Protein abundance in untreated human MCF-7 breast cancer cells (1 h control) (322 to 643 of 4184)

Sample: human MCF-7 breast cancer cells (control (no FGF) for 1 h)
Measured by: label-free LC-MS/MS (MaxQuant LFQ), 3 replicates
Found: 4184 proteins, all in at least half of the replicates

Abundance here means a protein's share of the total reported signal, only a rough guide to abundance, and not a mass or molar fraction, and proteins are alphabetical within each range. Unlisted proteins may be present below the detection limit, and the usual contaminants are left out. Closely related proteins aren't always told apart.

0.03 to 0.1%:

| Gene | Accession | Description |
| --- | --- | --- |
| AARS1 | P49588 | Alanine--tRNA ligase, cytoplasmic |
| ABCC1 | P33527 | Multidrug resistance-associated protein 1 |
| ACAA2 | P42765 | 3-ketoacyl-CoA thiolase, mitochondrial |
| ACO2 | Q99798 | Aconitate hydratase, mitochondrial |
| ADH5 | P11766 | Alcohol dehydrogenase class-3 |
| ADI1 | Q9BV57 | Acireductone dioxygenase |
| AHNAK | Q09666 | Neuroblast differentiation-associated protein AHNAK |
| AHSA1 | O95433 | Activator of 90 kDa heat shock protein ATPase homolog 1 |
| AIMP1 | Q12904 | Aminoacyl tRNA synthase complex-interacting multifunctional protein 1 |
| AIMP2 | Q13155 | Aminoacyl tRNA synthase complex-interacting multifunctional protein 2 |
| AK2 | P54819 | Adenylate kinase 2, mitochondrial |
| ALDH7A1 | P49419 | Alpha-aminoadipic semialdehyde dehydrogenase |
| ANKLE2 | Q86XL3 | Ankyrin repeat and LEM domain-containing protein 2 |
| ANP32E | Q9BTT0 | Acidic leucine-rich nuclear phosphoprotein 32 family member E |
| ANXA6 | P08133 | Annexin A6 |
| AP2B1 | P63010 | AP-2 complex subunit beta |
| APEX1 | P27695 | DNA repair nuclease/redox regulator APEX1 |
| ARF4 | P18085 | ADP-ribosylation factor 4 |
| ARHGDIA | P52565 | Rho GDP-dissociation inhibitor 1 |
| ARMT1 | Q9H993 | Damage-control phosphatase ARMT1 |
| ATG16L1 | Q676U5 | Autophagy-related protein 16-1 |
| ATP1A1 | P05023 | Sodium/potassium-transporting ATPase subunit alpha-1 |
| ATP2A2 | P16615 | Sarcoplasmic/endoplasmic reticulum calcium ATPase 2 |
| ATP5F1C | P36542 | ATP synthase F(1) complex subunit gamma, mitochondrial |
| ATP5F1D | P30049 | ATP synthase F(1) complex subunit delta, mitochondrial |
| ATP5ME | P56385 | ATP synthase F(0) complex subunit e, mitochondrial |
| ATP5MK | Q96IX5 | ATP synthase F(0) complex subunit k, mitochondrial |
| ATP5PB | P24539 | ATP synthase peripheral stalk subunit b, mitochondrial |
| ATP5PD | O75947 | ATP synthase peripheral stalk subunit d, mitochondrial |
| ATP5PF | P18859 | ATP synthase peripheral stalk subunit F6, mitochondrial |
| ATP5PO | P48047 | ATP synthase peripheral stalk subunit OSCP, mitochondrial |
| BAG3 | O95817 | BAG family molecular chaperone regulator 3 |
| BAZ1A | Q9NRL2 | Bromodomain adjacent to zinc finger domain protein 1A |
| BCAT2 | O15382 | Branched-chain-amino-acid aminotransferase, mitochondrial |
| BCLAF1 | Q9NYF8 | Bcl-2-associated transcription factor 1 |
| BLVRA | P53004 | Biliverdin reductase A |
| BOLA2 | Q9H3K6 | BolA-like protein 2 |
| BZW2 | Q9Y6E2 | eIF5-mimic protein 1 |
| CACYBP | Q9HB71 | Calcyclin-binding protein |
| CALU | O43852 | Calumenin |
| CAP1 | Q01518 | Adenylyl cyclase-associated protein 1 |
| CAPZA1 | P52907 | F-actin-capping protein subunit alpha-1 |
| CAPZB | P47756 | F-actin-capping protein subunit beta |
| CBR3 | O75828 | Carbonyl reductase [NADPH] 3 |
| CBX5 | P45973 | Chromobox protein homolog 5 |
| CCT8 | P50990 | T-complex protein 1 subunit theta |
| CD47 | Q08722 | Leukocyte surface antigen CD47 |
| CD9 | P21926 | CD9 antigen |
| CDC42 | P60953 | Cell division control protein 42 homolog |
| CDH1 | P12830 | Cadherin-1 |
| CDK1 | P06493 | Cyclin-dependent kinase 1 |
| CDV3 | Q9UKY7 | Protein CDV3 homolog |
| CIRBP | Q14011 | Cold-inducible RNA-binding protein |
| CLNS1A | P54105 | Methylosome subunit pICln |
| CNBP | P62633 | CCHC-type zinc finger nucleic acid binding protein |
| COPZ1 | P61923 | Coatomer subunit zeta-1 |
| CORO1B | Q9BR76 | Coronin-1B |
| COX17 | Q14061 | Cytochrome c oxidase copper chaperone |
| COX6B1 | P14854 | Cytochrome c oxidase subunit 6B1 |
| COX6C | P09669 | Cytochrome c oxidase subunit 6C |
| COX7A2 | P14406 | Cytochrome c oxidase subunit 7A2, mitochondrial |
| COX7C | P15954 | Cytochrome c oxidase subunit 7C, mitochondrial |
| CPNE3 | O75131 | Copine-3 |
| CPSF7 | Q8N684 | Cleavage and polyadenylation specificity factor subunit 7 |
| CRIP2 | P52943 | Cysteine-rich protein 2 |
| CSDE1 | O75534 | Cold shock domain-containing protein E1 |
| CSTB | P04080 | Cystatin-B |
| CTNNA1 | P35221 | Catenin alpha-1 |
| CTTN | Q14247 | Src substrate cortactin |
| CYB5B | O43169 | Cytochrome b5 type B |
| DARS1 | P14868 | Aspartate--tRNA ligase, cytoplasmic |
| DBN1 | Q16643 | Drebrin |
| DCTPP1 | Q9H773 | dCTP pyrophosphatase 1 |
| DCXR | Q7Z4W1 | L-xylulose reductase |
| DDB1 | Q16531 | DNA damage-binding protein 1 |
| DDOST | P39656 | Dolichyl-diphosphooligosaccharide--protein glycosyltransferase 48 kDa subunit |
| DDT/DDTL | P30046 | D-dopachrome decarboxylase |
| DDX6 | P26196 | Probable ATP-dependent RNA helicase DDX6 |
| DECR1 | Q16698 | 2,4-dienoyl-CoA reductase [(3E)-enoyl-CoA-producing], mitochondrial |
| DEK | P35659 | Protein DEK |
| DLST | P36957 | Dihydrolipoyllysine-residue succinyltransferase component of 2-oxoglutarate dehydrogenase complex, mitochondrial |
| DNPH1 | O43598 | 5-hydroxymethyl-dUMP N-hydrolase |
| DPP3 | Q9NY33 | Dipeptidyl peptidase 3 |
| DUT | P33316 | Deoxyuridine 5'-triphosphate nucleotidohydrolase, mitochondrial |
| ECH1 | Q13011 | Delta(3,5)-Delta(2,4)-dienoyl-CoA isomerase, mitochondrial |
| EIF1 | P41567 | Eukaryotic translation initiation factor 1 |
| EIF2S1 | P05198 | Eukaryotic translation initiation factor 2 subunit 1 |
| EIF2S3/EIF2S3B | P41091 | Eukaryotic translation initiation factor 2 subunit 3 |
| EIF3B | P55884 | Eukaryotic translation initiation factor 3 subunit B |
| EIF3E | P60228 | Eukaryotic translation initiation factor 3 subunit E |
| EIF3G | O75821 | Eukaryotic translation initiation factor 3 subunit G |
| EIF3I | Q13347 | Eukaryotic translation initiation factor 3 subunit I |
| EIF3J | O75822 | Eukaryotic translation initiation factor 3 subunit J |
| EIF4A3 | P38919 | Eukaryotic initiation factor 4A-III |
| EIF4B | P23588 | Eukaryotic translation initiation factor 4B |
| EIF4E | P06730 | Eukaryotic translation initiation factor 4E |
| EIF4G1 | Q04637 | Eukaryotic translation initiation factor 4 gamma 1 |
| EIF6 | P56537 | Eukaryotic translation initiation factor 6 |
| ELAVL1 | Q15717 | ELAV-like protein 1 |
| ELOB | Q15370 | Elongin-B |
| ELOC | Q15369 | Elongin-C |
| EPCAM | P16422 | Epithelial cell adhesion molecule |
| EPPK1 | P58107 | Epiplakin |
| ERP29 | P30040 | Endoplasmic reticulum resident protein 29 |
| ETFA | P13804 | Electron transfer flavoprotein subunit alpha, mitochondrial |
| EZR | P15311 | Ezrin |
| FABP5 | Q01469 | Fatty acid-binding protein 5 |
| FAM98B | Q52LJ0 | Protein FAM98B |
| FAU | P62861 | Ubiquitin-like FUBI-ribosomal protein eS30 fusion protein |
| FDPS | P14324 | Farnesyl pyrophosphate synthase |
| FEN1 | P39748 | Flap endonuclease 1 |
| FIS1 | Q9Y3D6 | Mitochondrial fission 1 protein |
| FLNA | P21333 | Filamin-A |
| FUBP1 | Q96AE4 | Far upstream element-binding protein 1 |
| FXR1 | P51114 | RNA-binding protein FXR1 |
| GATD3 | P0DPI2 | Glutamine amidotransferase-like class 1 domain-containing protein 3, mitochondrial |
| GCSH | P23434 | Glycine cleavage system H protein, mitochondrial |
| GET3 | O43681 | ATPase GET3 |
| GLOD4 | Q9HC38 | Glyoxalase domain-containing protein 4 |
| GLUD1 | P00367 | Glutamate dehydrogenase 1, mitochondrial |
| GMFB | P60983 | Glia maturation factor beta |
| GNAS | P63092 | Guanine nucleotide-binding protein G(s) subunit alpha isoforms short |
| GOT1 | P17174 | Aspartate aminotransferase, cytoplasmic |
| GSPT1 | P15170 | Eukaryotic peptide chain release factor GTP-binding subunit ERF3A |
| GSR | P00390 | Glutathione reductase, mitochondrial |
| GSTO1 | P78417 | Glutathione S-transferase omega-1 |
| GTF2I | P78347 | General transcription factor II-I |
| HADH | Q16836 | Hydroxyacyl-coenzyme A dehydrogenase, mitochondrial |
| HARS1 | P12081 | Histidine--tRNA ligase, cytoplasmic |
| HDAC1 | Q13547 | Histone deacetylase 1 |
| HM13 | Q8TCT9 | Signal peptide peptidase |
| HMGB3 | O15347 | High mobility group protein B3 |
| HMGN1 | P05114 | Non-histone chromosomal protein HMG-14 |
| HMGN3 | Q15651 | High mobility group nucleosome-binding domain-containing protein 3 |
| HNRNPDL | O14979 | Heterogeneous nuclear ribonucleoprotein D-like |
| HNRNPH2 | P55795 | Heterogeneous nuclear ribonucleoprotein H2 |
| HNRNPH3 | P31942 | Heterogeneous nuclear ribonucleoprotein H3 |
| HNRNPR | O43390 | Heterogeneous nuclear ribonucleoprotein R |
| HPRT1 | P00492 | Hypoxanthine-guanine phosphoribosyltransferase |
| HSD17B4 | P51659 | Peroxisomal multifunctional enzyme type 2 |
| HSPA4 | P34932 | Heat shock 70 kDa protein 4 |
| HSPB8 | Q9UJY1 | Heat shock protein beta-8 |
| HSPH1 | Q92598 | Heat shock protein 105 kDa |
| HYOU1 | Q9Y4L1 | Hypoxia up-regulated protein 1 |
| IARS1 | P41252 | Isoleucine--tRNA ligase, cytoplasmic |
| ILF2 | Q12905 | Interleukin enhancer-binding factor 2 |
| ILF3 | Q12906 | Interleukin enhancer-binding factor 3 |
| IMPDH2 | P12268 | Inosine-5'-monophosphate dehydrogenase 2 |
| ISOC2 | Q96AB3 | Isochorismatase domain-containing protein 2 |
| JPT1 | Q9UK76 | Jupiter microtubule associated homolog 1 |
| KARS1 | Q15046 | Lysine--tRNA ligase |
| KHDRBS1 | Q07666 | KH domain-containing, RNA-binding, signal transduction-associated protein 1 |
| KHSRP | Q92945 | Far upstream element-binding protein 2 |
| KPNB1 | Q14974 | Importin subunit beta-1 |
| LGALS3 | P17931 | Galectin-3 |
| LRPPRC | P42704 | Leucine-rich PPR motif-containing protein, mitochondrial |
| LRRC59 | Q96AG4 | Leucine-rich repeat-containing protein 59 |
| LTA4H | P09960 | Leukotriene A-4 hydrolase |
| LUC7L2 | Q9Y383 | Putative RNA-binding protein Luc7-like 2 |
| LXN | Q9BS40 | Latexin |
| MACROH2A1 | O75367 | Core histone macro-H2A.1 |
| MCM4 | P33991 | DNA replication licensing factor MCM4 |
| METAP1 | P53582 | Methionine aminopeptidase 1 |
| MYH9 | P35579 | Myosin-9 |
| MYL12A/MYL12B/MYL9 | P19105 | Myosin regulatory light chain 12A |
| NAMPT | P43490 | Nicotinamide phosphoribosyltransferase |
| NANS | Q9NR45 | N-acetylneuraminate-9-phosphate synthase |
| NARS1 | O43776 | Asparagine--tRNA ligase, cytoplasmic |
| NASP | P49321 | Nuclear autoantigenic sperm protein |
| NDUFAB1 | O14561 | Acyl carrier protein, mitochondrial |
| NDUFS1 | P28331 | NADH-ubiquinone oxidoreductase 75 kDa subunit, mitochondrial |
| NEDD8 | Q15843 | Ubiquitin-like protein NEDD8 |
| NONO | Q15233 | Non-POU domain-containing octamer-binding protein |
| NPEPPS | P55786 | Puromycin-sensitive aminopeptidase |
| NUDC | Q9Y266 | Nuclear migration protein nudC |
| NUMA1 | Q14980 | Nuclear mitotic apparatus protein 1 |
| OSBPL1A | Q9BXW6 | Oxysterol-binding protein-related protein 1 |
| OTUB1 | Q96FW1 | Ubiquitin thioesterase OTUB1 |
| PAFAH1B3 | Q15102 | Platelet-activating factor acetylhydrolase IB subunit alpha1 |
| PAK2 | Q13177 | Serine/threonine-protein kinase PAK 2 |
| PCBD1 | P61457 | Pterin-4-alpha-carbinolamine dehydratase |
| PCMT1 | P22061 | Protein-L-isoaspartate(D-aspartate) O-methyltransferase |
| PDAP1 | Q13442 | 28 kDa heat- and acid-stable phosphoprotein |
| PDCD6IP | Q8WUM4 | Programmed cell death 6-interacting protein |
| PDIA6 | Q15084 | Protein disulfide-isomerase A6 |
| PFDN5 | Q99471 | Prefoldin subunit 5 |
| PFDN6 | O15212 | Prefoldin subunit 6 |
| PFKP | Q01813 | ATP-dependent 6-phosphofructokinase, platelet type |
| PFN2 | P35080 | Profilin-2 |
| PGRMC1 | O00264 | Membrane-associated progesterone receptor component 1 |
| PHGDH | O43175 | D-3-phosphoglycerate dehydrogenase |
| PLS3 | P13797 | Plastin-3 |
| POLA1 | P09884 | DNA polymerase alpha catalytic subunit |
| PPA2 | Q9H2U2 | Inorganic pyrophosphatase 2, mitochondrial |
| PPP1CA | P62136 | Serine/threonine-protein phosphatase PP1-alpha catalytic subunit |
| PPP1R14B | Q96C90 | Protein phosphatase 1 regulatory subunit 14B |
| PPP2CA | P67775 | Serine/threonine-protein phosphatase 2A catalytic subunit alpha isoform |
| PPP6R2 | O75170 | Serine/threonine-protein phosphatase 6 regulatory subunit 2 |
| PRDX4 | Q13162 | Peroxiredoxin-4 |
| PRPF19 | Q9UMS4 | Pre-mRNA-processing factor 19 |
| PSAP | P07602 | Prosaposin |
| PSMA1 | P25786 | Proteasome subunit alpha type-1 |
| PSMA3 | P25788 | Proteasome subunit alpha type-3 |
| PSMA6 | P60900 | Proteasome subunit alpha type-6 |
| PSMA7 | O14818 | Proteasome subunit alpha type-7 |
| PSMB1 | P20618 | Proteasome subunit beta type-1 |
| PSMB4 | P28070 | Proteasome subunit beta type-4 |
| PSMB5 | P28074 | Proteasome subunit beta type-5 |
| PSMB6 | P28072 | Proteasome subunit beta type-6 |
| PSMC2 | P35998 | 26S proteasome regulatory subunit 7 |
| PSMC3 | P17980 | 26S proteasome regulatory subunit 6A |
| PSMD10 | O75832 | 26S proteasome non-ATPase regulatory subunit 10 |
| PSMD2 | Q13200 | 26S proteasome non-ATPase regulatory subunit 2 |
| PSMD4 | P55036 | 26S proteasome non-ATPase regulatory subunit 4 |
| PSMD6 | Q15008 | 26S proteasome non-ATPase regulatory subunit 6 |
| PSME1 | Q06323 | Proteasome activator complex subunit 1 |
| PSME2 | Q9UL46 | Proteasome activator complex subunit 2 |
| PSPC1 | Q8WXF1 | Paraspeckle component 1 |
| PUF60 | Q9UHX1 | Poly(U)-binding-splicing factor PUF60 |
| RAB5C | P51148 | Ras-related protein Rab-5C |
| RAB7A | P51149 | Ras-related protein Rab-7a |
| RANBP2 | P49792 | E3 SUMO-protein ligase RanBP2 |
| RAP1B/RAP1BL | P61224 | Ras-related protein Rap-1b |
| RARS1 | P54136 | Arginine--tRNA ligase, cytoplasmic |
| RBBP4 | Q09028 | Histone-binding protein RBBP4 |
| RBBP7 | Q16576 | Histone-binding protein RBBP7 |
| RBM3 | P98179 | RNA-binding protein 3 |
| RBM4 | Q9BWF3 | RNA-binding protein 4 |
| RBM8A | Q9Y5S9 | RNA-binding protein 8A |
| RBMX | P38159 | RNA-binding motif protein, X chromosome |
| RCC2 | Q9P258 | Protein RCC2 |
| RNH1 | P13489 | Ribonuclease inhibitor |
| RPL10 | P27635 | Large ribosomal subunit protein uL16 |
| RPL13A | P40429 | Large ribosomal subunit protein uL13 |
| RPL14 | P50914 | Large ribosomal subunit protein eL14 |
| RPL15 | P61313 | Large ribosomal subunit protein eL15 |
| RPL19 | P84098 | Large ribosomal subunit protein eL19 |
| RPL27 | P61353 | Large ribosomal subunit protein eL27 |
| RPL28 | P46779 | Large ribosomal subunit protein eL28 |
| RPL3 | P39023 | Large ribosomal subunit protein uL3 |
| RPL32 | P62910 | Large ribosomal subunit protein eL32 |
| RPL34 | P49207 | Large ribosomal subunit protein eL34 |
| RPL35 | P42766 | Large ribosomal subunit protein uL29 |
| RPL35A | P18077 | Large ribosomal subunit protein eL33 |
| RPL36 | Q9Y3U8 | Large ribosomal subunit protein eL36 |
| RPL7 | P18124 | Large ribosomal subunit protein uL30 |
| RPL8 | P62917 | Large ribosomal subunit protein uL2 |
| RPL9 | P32969 | Large ribosomal subunit protein uL6 |
| RPN1 | P04843 | Dolichyl-diphosphooligosaccharide--protein glycosyltransferase subunit 1 |
| RPN2 | P04844 | Dolichyl-diphosphooligosaccharide--protein glycosyltransferase subunit 2 |
| RPS15 | P62841 | Small ribosomal subunit protein uS19 |
| RPS16 | P62249 | Small ribosomal subunit protein uS9 |
| RPS23 | P62266 | Small ribosomal subunit protein uS12 |
| RPS24 | P62847 | Small ribosomal subunit protein eS24 |
| RPS29 | P62273 | Small ribosomal subunit protein uS14 |
| RPS6KB1 | P23443 | Ribosomal protein S6 kinase beta-1 |
| RPS8 | P62241 | Small ribosomal subunit protein eS8 |
| RTN3 | O95197 | Reticulon-3 |
| RUVBL1 | Q9Y265 | RuvB-like 1 |
| RUVBL2 | Q9Y230 | RuvB-like 2 |
| S100A16 | Q96FQ6 | Protein S100-A16 |
| SAFB2 | Q14151 | Scaffold attachment factor B2 |
| SARNP | P82979 | SAP domain-containing ribonucleoprotein |
| SELENBP1 | Q13228 | Methanethiol oxidase |
| SF3B2 | Q13435 | Splicing factor 3B subunit 2 |
| SF3B3 | Q15393 | Splicing factor 3B subunit 3 |
| SF3B5 | Q9BWJ5 | Splicing factor 3B subunit 5 |
| SHMT2 | P34897 | Serine hydroxymethyltransferase, mitochondrial |
| SKP1 | P63208 | S-phase kinase-associated protein 1 |
| SLC7A5 | Q01650 | Large neutral amino acids transporter small subunit 1 |
| SLIRP | Q9GZT3 | SRA stem-loop-interacting RNA-binding protein, mitochondrial |
| SND1 | Q7KZF4 | Staphylococcal nuclease domain-containing protein 1 |
| SNRPA | P09012 | U1 small nuclear ribonucleoprotein A |
| SNRPB | P14678 | Small nuclear ribonucleoprotein-associated proteins B and B' |
| SNRPC | P09234 | U1 small nuclear ribonucleoprotein C |
| SNRPD1 | P62314 | Small nuclear ribonucleoprotein Sm D1 |
| SNRPD3 | P62318 | Small nuclear ribonucleoprotein Sm D3 |
| SNRPE | P62304 | Small nuclear ribonucleoprotein E |
| SNRPF | P62306 | Small nuclear ribonucleoprotein F |
| SNU13 | P55769 | NHP2-like protein 1 |
| SRCAP | Q6ZRS2 | Helicase SRCAP |
| SRP9 | P49458 | Signal recognition particle 9 kDa protein |
| SRSF1 | Q07955 | Serine/arginine-rich splicing factor 1 |
| SRSF6 | Q13247 | Serine/arginine-rich splicing factor 6 |
| SRSF7 | Q16629 | Serine/arginine-rich splicing factor 7 |
| SRSF9 | Q13242 | Serine/arginine-rich splicing factor 9 |
| SSB | P05455 | Lupus La protein |
| ST13/ST13P5/ST13P4 | P50502 | Hsc70-interacting protein |
| STARD10 | Q9Y365 | START domain-containing protein 10 |
| TBCA | O75347 | Tubulin-specific chaperone A |
| TFAM | Q00059 | Transcription factor A, mitochondrial |
| TFF1 | P04155 | Trefoil factor 1 |
| TFRC | P02786 | Transferrin receptor protein 1 |
| TMED10 | P49755 | Transmembrane emp24 domain-containing protein 10 |
| TMED9 | Q9BVK6 | Transmembrane emp24 domain-containing protein 9 |
| TMEM109 | Q9BVC6 | Voltage-gated monoatomic cation channel TMEM109 |
| TMEM205 | Q6UW68 | Transmembrane protein 205 |
| TMX1 | Q9H3N1 | Thioredoxin-related transmembrane protein 1 |
| TPD52 | P55327 | Tumor protein D52 |
| TPR | P12270 | Nucleoprotein TPR |
| TRAP1 | Q12931 | Heat shock protein 75 kDa, mitochondrial |
| TRIP6 | Q15654 | Thyroid receptor-interacting protein 6 |
| TRRAP | Q9Y4A5 | Transformation/transcription domain-associated protein |
| TSPYL1 | Q9H0U9 | Testis-specific Y-encoded-like protein 1 |
| TUBA1A/TUBA3D/TUBA3C | Q71U36 | Tubulin alpha-1A chain |
| TXNDC17 | Q9BRA2 | Thioredoxin domain-containing protein 17 |
| TXNDC5 | Q8NBS9 | Thioredoxin domain-containing protein 5 |
| U2AF1 | Q01081 | Splicing factor U2AF 35 kDa subunit |
| U2AF2 | P26368 | Splicing factor U2AF 65 kDa subunit |
| U2SURP | O15042 | U2 snRNP-associated SURP motif-containing protein |
| UBA1 | P22314 | Ubiquitin-like modifier-activating enzyme 1 |
| UBE2D3 | P61077 | Ubiquitin-conjugating enzyme E2 D3 |
| UBE2K | P61086 | Ubiquitin-conjugating enzyme E2 K |
| UBE2V2 | Q15819 | Ubiquitin-conjugating enzyme E2 variant 2 |
| UBQLN1 | Q9UMX0 | Ubiquilin-1 |
| UQCRC1 | P31930 | Cytochrome b-c1 complex subunit 1, mitochondrial |
| USO1 | O60763 | General vesicular transport factor p115 |
| USP14 | P54578 | Ubiquitin carboxyl-terminal hydrolase 14 |
| VAPA | Q9P0L0 | Vesicle-associated membrane protein-associated protein A |
| VARS1 | P26640 | Valine--tRNA ligase |
| WDR1 | O75083 | WD repeat-containing protein 1 |
| XPO1 | O14980 | Exportin-1 |